# SP_1164 – acetoin dehydrogenase, E1 component subunit alpha in Streptococcus pneumoniae

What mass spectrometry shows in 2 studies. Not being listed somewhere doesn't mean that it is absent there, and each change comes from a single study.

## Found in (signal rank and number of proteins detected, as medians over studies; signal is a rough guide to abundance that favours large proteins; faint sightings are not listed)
  cultured cells [rank 610 of 1100 (2 studies, 550 to 670)]

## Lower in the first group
  in vivo-mimicking metal medium (IVM-CDM) vs standard CDM [Streptococcus pneumoniae strain BHN100 cultured to exponential phase]: 1.8× (n=3)
  in vivo-mimicking metal medium (IVM-CDM) vs standard CDM [Streptococcus pneumoniae strain BHN418 cultured to exponential phase]: 1.7× (n=3)